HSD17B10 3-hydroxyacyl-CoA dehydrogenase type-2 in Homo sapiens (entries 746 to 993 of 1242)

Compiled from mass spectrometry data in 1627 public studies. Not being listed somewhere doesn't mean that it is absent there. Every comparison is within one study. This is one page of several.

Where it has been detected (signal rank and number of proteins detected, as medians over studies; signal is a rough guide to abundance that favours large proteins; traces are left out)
* Hep3B2.1-7 cells [#1200 of 6600 (1 study)]
* WI-38 cells [#720 of 2500 (1 study)]
* ACH-3P cells [#740 of 2600 (1 study)]
* vestibular schwannoma [#340 of 530 (1 study)]
* RD cells (Homo sapiens with Enterovirus A71) [#740 of 2600 (1 study)]
* BT-549 cells [#1100 of 5900 (4 studies, 730 to 1500)]
* iPSC-derived neural stem cells [#570 of 1500 (1 study)]
* skin dermal-epidermal junction [#450 of 920 (1 study)]
* HFFF2 cells [#1200 of 6700 (1 study)]
* SK-HEP-1 cells [#900 of 3600 (1 study)]
* mitral valve [#640 of 1900 (2 studies, 530 to 760)]
* bone marrow mesenchymal progenitor cells [#880 of 3500 (1 study)]
* HCC38 cells [#460 of 960 (1 study)]
* epithelial cells [#800 of 2900 (1 study)]
* iPSC-derived retinal pigment epithelium [#1300 of 7600 (1 study)]
* iPSC-derived neural stem cells (Homo sapiens with Dengue virus) [#580 of 1500 (1 study)]
* bronchial epithelial cells (Homo sapiens with Severe acute respiratory syndrome coronavirus 2) [#1100 of 5400 (1 study)]
* cerebral cortex [#1000 of 4600 (6 studies, 210 to 1400)]
* MRC-5 cells (Homo sapiens with Simian adenovirus Y25 with Severe acute respiratory syndrome coronavirus 2) [#1200 of 5900 (1 study)]
* pancreatic tumor stroma [#660 of 1900 (1 study)]
* SNU-423 cells [#1200 of 6600 (1 study)]
* AC16 cells (Homo sapiens with Severe acute respiratory syndrome coronavirus 2) [#1000 of 4400 (1 study)]
* Hs 578T cells [#1100 of 5600 (2 studies, 910 to 1400)]
* bone marrow mesenchymal stem cells [#970 of 4000 (3 studies, 330 to 1900)]
* mature monocyte-derived dendritic cells (Homo sapiens with human herpesvirus 1) [#940 of 3800 (1 study)]
* hESC-derived organoids [#1300 of 7200 (1 study)]
* muscle-tendon tissue [#840 of 3000 (1 study)]
* parietal cortex [#940 of 3700 (1 study)]
* mammary epithelial and breast cancer cell lines [#1000 of 4300 (1 study)]
* MRC-5 cells [#930 of 3600 (2 studies, 750 to 1100)]
* white blood cells [#720 of 2100 (2 studies, 380 to 1100)]
* OKF6/TERT1 cells [#1000 of 4100 (1 study)]
* 3D bone model [#930 of 3300 (1 study)]
* dentate gyrus [#1100 of 4900 (1 study)]
* bronchial epithelial cells (Homo sapiens with Severe acute respiratory syndrome-related coronavirus) [#1200 of 5400 (1 study)]
* midbrain organoids [#1100 of 4400 (2 studies, 650 to 1500)]
* HCT-15 cells [#1200 of 5900 (2 studies, 920 to 1500)]
* HEL cells [#1200 of 5500 (1 study)]
* circulating osteoprogenitor cells [#860 of 2900 (1 study)]
* metastatic tumor [#740 of 2100 (1 study)]
* skeletal muscle fibers [#750 of 2200 (5 studies, 480 to 1000)]
* myoblasts (Homo sapiens with Zika virus) [#930 of 3300 (1 study)]
* OV81.2 cells [#1400 of 7200 (1 study)]
* LNCaP AI cells [#1300 of 6700 (1 study)]
* pheochromocytoma cells [#980 of 3600 (1 study)]
* KM12L4a cells [#1200 of 5600 (1 study)]
* carotid atherosclerotic plaque [#900 of 3000 (2 studies, 800 to 1000)]
* perirhinal cortex [#1100 of 4900 (1 study)]
* dermal fibroblasts [#1200 of 5300 (10 studies, middle half 860 to 1300)]
* dermal interstitial fluid [#590 of 1300 (1 study)]
* nasal mucosa [#810 of 2400 (2 studies, 270 to 1400)]
* SEM cells [#1500 of 8100 (1 study)]
* skeletal muscle organoids [#500 of 920 (1 study)]
* soleus muscle [#1100 of 4700 (2 studies, 860 to 1400)]
* abdominal aorta [#410 of 600 (1 study)]
* BLM cells [#1500 of 7700 (1 study)]
* pelvis bone marrow [#1200 of 5500 (1 study)]
* hTERT-BJ-5ta fibroblasts [#810 of 2300 (1 study)]
* SCC13 cells [#1100 of 4400 (1 study)]
* white matter [#850 of 2600 (5 studies, 480 to 1100)]
* lymph node [#750 of 2000 (1 study)]
* skeletal muscle [#780 of 2100 (17 studies, middle half 680 to 1100)]
* VCaP cells [#1400 of 6300 (2 studies, 1100 to 1600)]
* HFFF-TERT fibroblasts (Homo sapiens with Human betaherpesvirus 5) [#1500 of 7000 (2 studies, 1400 to 1500)]
* olfactory mucosa [#1000 of 3300 (1 study)]
* MCF7-TR cells [#630 of 1300 (1 study)]
* SiHa cells [#670 of 1400 (1 study)]
* osteosarcoma cells [#1500 of 7100 (1 study)]
* small airway [#900 of 2600 (1 study)]
* ascending colon [#840 of 2300 (1 study)]
* intervertebral disc (Homo sapiens with Mycobacterium tuberculosis) [#660 of 1400 (1 study)]
* mesangial cells [#1500 of 6800 (1 study)]
* vertebral bone marrow [#490 of 760 (1 study)]
* liver microtissues [#650 of 1300 (1 study)]
* intestine [#870 of 2400 (2 studies, 260 to 1500)]
* HEK293T cells (Homo sapiens with Human immunodeficiency virus 2) [#510 of 820 (1 study)]
* oral squamous cell carcinoma tissue [#740 of 1700 (1 study)]
* ARPE-19 cells [#1500 of 6600 (2 studies, 940 to 2000)]
* neutrophils [#970 of 2900 (5 studies, 620 to 1500)]
* H1792 cells [#970 of 2900 (1 study)]
* pancreatic stroma [#810 of 2000 (1 study)]
* endometrial stromal cells [#650 of 1300 (1 study)]
* UM-UC-3 cells [#1200 of 4100 (2 studies, 650 to 1700)]
* pancreatic ductal adenocarcinoma cells [#700 of 1400 (1 study)]
* EGI-1 cells [#1400 of 5800 (1 study)]
* carotid artery [#860 of 2200 (1 study)]
* EBC-1 cells [#1300 of 5000 (2 studies, 1000 to 1700)]
* luminal progenitor cells [#1500 of 5800 (1 study)]
* RT-112 cells [#990 of 2600 (2 studies, 370 to 1600)]
* anus [#990 of 2600 (1 study)]
* K029A cells [#1600 of 6600 (1 study)]
* thrombus [#820 of 1800 (2 studies, 800 to 850)]
* C3A cells [#1200 of 3400 (1 study)]
* stratum corneum [#1200 of 3500 (1 study)]
* uterosacral ligament [#590 of 870 (1 study)]
* embryoid bodies [#1700 of 7200 (1 study)]
* gingival fibroblasts (Homo sapiens with Human alphaherpesvirus 1) [#1400 of 5200 (1 study)]
* fibroblasts (Homo sapiens with Murine respirovirus) [#1700 of 7300 (1 study)]
* MEL202 R625G-DEG cells [#1800 of 7900 (1 study)]
* amnion [#940 of 2100 (1 study)]
* iPSC-derived cardioids [#1400 of 4600 (1 study)]
* sural nerve [#630 of 920 (1 study)]
* pericytes [#1700 of 6500 (1 study)]
* frontal cortex [#1300 of 3700 (5 studies, 510 to 1400)]
* dorsolateral prefrontal cortex [#1100 of 2800 (1 study)]
* ileal surface epithelium [#680 of 1100 (1 study)]
* type 1 skeletal muscle fibers [#920 of 1900 (1 study)]
* nasal epithelium ALI culture (Homo sapiens with Severe acute respiratory syndrome coronavirus 2) [#1400 of 4300 (1 study)]
* stem cell-derived islets [#1500 of 4700 (1 study)]
* occipital cortex [#1300 of 3800 (1 study)]
* HLE-B3 cells [#1500 of 4600 (1 study)]
* ES-2 cells [#1500 of 4800 (1 study)]
* skull bone marrow [#1500 of 4300 (1 study)]
* pericytes (Homo sapiens with Severe acute respiratory syndrome coronavirus 2) [#1800 of 6500 (1 study)]
* nasal epithelium ALI culture [#1500 of 4300 (1 study)]
* distal colon [#880 of 1600 (1 study)]
* proximal colon [#900 of 1600 (1 study)]
* bone marrow stromal cells [#1200 of 2800 (2 studies, 1000 to 1400)]
* urine [#1100 of 2300 (1 study)]
* pericytes (Homo sapiens with Human immunodeficiency virus 1 with Severe acute respiratory syndrome coronavirus 2) [#1900 of 6500 (1 study)]
* fibroblasts (Homo sapiens with Human betaherpesvirus 5) [#2000 of 6900 (1 study)]
* terminal ileum [#950 of 1500 (1 study)]
* intrahepatic cholangiocarcinoma cell lines [#1300 of 2700 (1 study)]
* HFF-1 cells (Homo sapiens with Monkeypox virus) [#1400 of 3000 (1 study)]
* osteoblasts [#2100 of 7100 (1 study)]
* BxPC-3 cells [#1500 of 3300 (3 studies, 640 to 1500)]
* chorionic villi [#990 of 1500 (1 study)]
* temporal lobe [#1600 of 3800 (1 study)]
* LM2 cells [#2200 of 7400 (1 study)]
* foreskin fibroblasts [#1400 of 3000 (3 studies, 700 to 2100)]
* temporal cortex [#1800 of 4800 (2 studies, 1600 to 2000)]
* T2 cells [#1800 of 4700 (1 study)]
* type 2 skeletal muscle fibers [#1200 of 1900 (1 study)]
* LN-18 cells [#1300 of 2300 (1 study)]
* appendix [#1200 of 2000 (1 study)]
* prefrontal cortex [#1100 of 1600 (3 studies, 720 to 1200)]
* giant cell tumor of bone cells [#2400 of 7000 (1 study)]
* blood [#1900 of 3400 (1 study)]
* low-grade serous ovarian cancer cells [#1900 of 3400 (1 study)]
* gingival crevicular fluid (Homo sapiens with microbial community) [#1600 of 2500 (1 study)]
* TIG-3 cells [#2800 of 6700 (1 study)]
* spleen [#2100 of 3200 (1 study)]
* pleura [#2700 of 5500 (1 study)]

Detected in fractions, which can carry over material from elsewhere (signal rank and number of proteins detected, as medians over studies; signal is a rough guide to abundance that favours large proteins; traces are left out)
* SH-SY5Y cells, mitochondria [#4 of 3000 (1 study)]
* HEK293T cells, mitochondria [#11 of 2800 (3 studies, 10 to 59)]
* T47D cells, mitochondria [#19 of 2100 (1 study)]
* U2OS cells, mitochondria-enriched membranes [#33 of 3900 (1 study)]
* U2OS cells, mitochondrial membranes [#36 of 3600 (1 study)]
* U2OS cells, mitochondria [#33 of 2100 (1 study)]
* K562 cells, mitochondria soluble fraction [#37 of 2200 (1 study)]
* HAP1 cells, mitochondria [#45 of 2700 (1 study)]
* glioblastoma cells, mitochondria-associated membranes [#87 of 7500 (1 study)]
* HEK293 cells, mitochondria [#80 of 2900 (7 studies, 12 to 980)]
* activated naive B cells, membranes [#27 of 290 (1 study)]
* HEK293 cells, nucleoplasm [#120 of 3700 (2 studies, 80 to 160)]
* HEK293 cells, soluble fraction [#140 of 4300 (1 study)]
* liver, mitochondria [#49 of 480 (1 study)]
* fibroblasts, mitochondria [#110 of 2300 (1 study)]
* HEK293T cells, gel filtration complex fractions [#92 of 1500 (1 study)]
* MDA-MB-231 cells, mitochondria [#110 of 2100 (1 study)]
* MCF-12F cells, mitochondria [#110 of 2100 (1 study)]
* HepG2 cells, mitochondria [#100 of 1700 (1 study)]
* umbilical vein endothelial cells, mitochondria (Homo sapiens with Acinetobacter baumannii) [#140 of 2600 (1 study)]
* MCF7 cells, membrane and organelle fraction [#110 of 1800 (1 study)]
* HEK293F cells, microsomes [#160 of 3500 (1 study)]
* induced pluripotent stem cells, mitochondria-enriched membranes [#160 of 3300 (1 study)]
* myeloma plasma cells, cell surface [#130 of 2000 (1 study)]
* NCCIT cells, membranes [#160 of 3400 (1 study)]
* MDA-MB-231 cells, membranes [#190 of 4300 (1 study)]
* kidney organoids, cellular fraction [#200 of 4100 (1 study)]
* 16HBE14o- cells, microvesicles [#200 of 3800 (1 study)]
* liver, low-speed pellet [#200 of 3600 (1 study)]
* activated naive B cells, organelles [#74 of 470 (1 study)]
* umbilical vein endothelial cells, mitochondria [#190 of 2900 (1 study)]
* HD-MB03 cells, nucleus [#180 of 2200 (1 study)]
* K562 cells, mitochondria insoluble fraction [#200 of 2700 (1 study)]
* SiHa cells, cytoplasm [#180 of 2200 (1 study)]
* SK-N-AS cells, plasma membrane [#260 of 4400 (1 study)]
* LAPC-4 cells, extracellular vesicles [#300 of 5600 (1 study)]
* fibroblasts, mitochondria-enriched membranes [#240 of 3100 (1 study)]
* HCT116 cells, mitochondria [#190 of 1900 (2 studies, 160 to 210)]
* K562 cells, mitochondria [#250 of 3100 (1 study)]
* U2OS cells, SDS-insoluble fraction [#140 of 1000 (1 study)]
* U2OS cells, microtubule-enriched residue [#240 of 2800 (1 study)]
* liver, RIPA-insoluble fraction [#180 of 1600 (1 study)]
* HEK293T cells, mitoribosomes [#110 of 580 (1 study)]
* iPSC-derived cortical neurons, insoluble fraction [#270 of 3200 (1 study)]
* PC-3 cells, membranes [#330 of 4600 (1 study)]
* MCF7 cells, nucleus [#150 of 980 (1 study)]
* kidney organoids, extracellular matrix [#300 of 3500 (1 study)]
* angular gyrus, Sarkosyl-soluble fraction [#320 of 4000 (1 study)]
* glomerulus, cellular fraction [#250 of 2300 (1 study)]
* HCT116 cells, cytoplasm [#280 of 3000 (2 studies, 220 to 350)]
* kidney tubulointerstitium, cellular fraction [#240 of 2000 (1 study)]
* substantia nigra, synaptosomes [#170 of 1100 (1 study)]
* liver, S9 fraction [#160 of 850 (1 study)]
* HEK293T cells, lysosomes [#300 of 2700 (1 study)]
* HEK293T cells, polyG inclusions [#140 of 520 (1 study)]
* skin, amyloid fibril extract [#260 of 1900 (1 study)]
* N/TERT keratinocytes, cell surface [#330 of 2800 (1 study)]
* SK-N-BE(2)-C cells, plasma membrane [#440 of 4900 (1 study)]
* RS4;11 cells, cell surface [#320 of 2600 (1 study)]
* K562 cells, lysosomes [#390 of 3700 (1 study)]
* H1299 cells, nuclear inclusions [#370 of 3300 (1 study)]
* adipocytes, mitochondria [#290 of 2000 (1 study)]
* virions (Human betaherpesvirus 5 with Homo sapiens) [#340 of 2800 (1 study)]
* retina, lysis buffer extract [#440 of 4400 (1 study)]
* BEAS-2B cells, cytoplasm [#410 of 3800 (1 study)]
* EBV B lymphoblastoid cells, cell surface [#360 of 2700 (1 study)]
* kidney tubulointerstitium, extracellular matrix-enriched fraction [#280 of 1500 (1 study)]
* retinal pigment epithelium, mitochondria-enriched fraction [#460 of 4100 (1 study)]
* iPSC-derived motor neurons, synaptosomes [#410 of 3300 (1 study)]
* skin, cellular extract [#280 of 1500 (1 study)]
* omentum, extracellular matrix [#200 of 730 (1 study)]
* lung, soluble fraction [#350 of 2300 (1 study)]
* HCT116 cells, nucleus [#420 of 3100 (4 studies, 86 to 560)]
* fibroblasts, organelles [#620 of 6700 (1 study)]
* brain, extracellular matrix [#270 of 1200 (1 study)]
* HUVEC, extracellular matrix deposit [#320 of 1700 (1 study)]
* engineered vascular tissue, ECM-enriched extract (guanidine) [#700 of 7800 (1 study)]
* angular gyrus, sarkosyl-insoluble fraction [#680 of 7500 (1 study)]
* liver, RIPA-soluble fraction [#380 of 2200 (1 study)]
* HEK293T cells, FUS droplets [#400 of 2400 (1 study)]
* 16HBE14o- cells, microvesicles (Homo sapiens with Mycobacteroides abscessus) [#550 of 4500 (1 study)]
* HEK293F cells, cytoplasm [#620 of 5700 (1 study)]
* SH-SY5Y cells, cell surface [#400 of 2300 (1 study)]
* BLaER1 cells, chromatin [#580 of 4800 (1 study)]
* IMR-90 cells, soluble fraction [#710 of 7100 (1 study)]
* T128 cells, cell surface [#450 of 2800 (1 study)]
* virions (Zaire ebolavirus with Homo sapiens) [#500 of 3300 (1 study)]
* spinal cord, synaptoneurosomes [#650 of 5500 (1 study)]
* DOK cells, migrasomes [#420 of 2300 (1 study)]
* U2OS cells, nucleus [#490 of 3100 (1 study)]
* C-33 A cells, cytoplasm [#420 of 2300 (1 study)]
* fibroblasts, organelles (Homo sapiens with Murine respirovirus) [#730 of 6700 (1 study)]
* K562 cells, lysosomal insoluble fraction [#540 of 3600 (1 study)]
* HCT116 cells, membranes [#560 of 3800 (1 study)]
* blood plasma, extracellular vesicles [#480 of 2700 (2 studies, 270 to 690)]
* MDS-L cells, nucleus [#460 of 2400 (1 study)]
* skeletal muscle, mitochondria-enriched fraction [#310 of 1100 (1 study)]
* Kelly cells, plasma membrane [#560 of 3400 (1 study)]
* fetal cortex cerebroids, soluble ECM fraction [#510 of 2800 (1 study)]
* engineered vascular tissue, soluble extract [#880 of 8100 (1 study)]
* fetal cortex cerebroids, cellular CHAPS-soluble fraction [#510 of 2700 (1 study)]
* HEK293 cells, nucleus [#340 of 1200 (1 study)]
* cerebral cortex, sarkosyl-insoluble fraction [#420 of 1800 (1 study)]
* MIA PaCa-2 cells, membranes [#480 of 2300 (1 study)]
* trophectoderm stem cells, nanovesicles [#460 of 2100 (1 study)]